XP_017265734.1 (60S ribosomal protein L24), Kryptolebias marmoratus

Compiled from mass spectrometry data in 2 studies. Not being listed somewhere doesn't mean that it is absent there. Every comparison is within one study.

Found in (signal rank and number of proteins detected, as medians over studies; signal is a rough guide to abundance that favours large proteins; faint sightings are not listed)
liver [rank 240 of 800 (1 study)]
forebrain [rank 320 of 1200 (1 study)]
gonad [rank 230 of 370 (1 study)]